Title: SHMT2 (Serine hydroxymethyltransferase), Sus scrofa

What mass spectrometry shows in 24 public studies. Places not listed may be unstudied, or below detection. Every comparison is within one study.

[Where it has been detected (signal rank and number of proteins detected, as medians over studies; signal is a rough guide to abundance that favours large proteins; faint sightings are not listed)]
kidney  no. 260 of 3300 (1 study)
anterior pituitary cells  no. 390 of 6400 (1 study)
pancreas  no. 450 of 6500 (2 studies, 410 to 500)
granulosa cells  no. 370 of 3700 (2 studies, 260 to 490)
liver  no. 450 of 3700 (2 studies, 400 to 510)
IPEC-J2 cells  no. 400 of 2000 (1 study)
IPEC-J2 cells (Sus scrofa with Salmonella enterica)  no. 440 of 2100 (1 study)
pancreatic ductal organoids  no. 890 of 8300 (1 study)
peripheral blood mononuclear cells  no. 690 of 2800 (1 study)
duodenum  no. 910 of 3500 (1 study)
longissimus dorsi muscle  no. 1100 of 5100 (1 study)
stomach pylorus  no. 880 of 3000 (1 study)
skeletal muscle  no. 910 of 3000 (1 study)
endometrium  no. 1200 of 5100 (1 study)
cecum  no. 1100 of 3500 (1 study)
breast  no. 860 of 2200 (1 study)
glomerulus  no. 740 of 1400 (1 study)
ileum  no. 1200 of 3300 (1 study)
jejunum  no. 1200 of 3500 (1 study)
airway leukocytes  no. 1100 of 2400 (1 study)
distal colon  no. 1300 of 3200 (1 study)
artery  no. 1200 of 2100 (1 study)
caudate nucleus  no. 1900 of 5100 (1 study)
lung  no. 1900 of 4200 (2 studies, 1500 to 2400)
lung lower lobe  no. 1700 of 3200 (1 study)
lung upper lobe  no. 1700 of 2900 (1 study)
proximal colon  no. 2100 of 3500 (1 study)
lung  no. 2400 of 4600 (1 study)
cerebral cortex  no. 2500 of 4600 (1 study)
heart left ventricle  no. 2400 of 3500 (1 study)

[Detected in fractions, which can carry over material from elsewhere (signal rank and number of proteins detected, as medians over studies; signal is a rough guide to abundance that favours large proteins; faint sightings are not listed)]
liver, microsomes  no. 370 of 1600 (1 study)
artery, decellularized extracellular matrix  no. 580 of 2400 (1 study)

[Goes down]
6 months vs 0 months old, large-body Lijiang pigs — longissimus dorsi muscle of large-body Lijiang pigs — 2.5-fold (n=3)
6 months vs 0 months old, small-body Lijiang pigs — longissimus dorsi muscle of small-body Lijiang pigs — 2.7-fold (n=3)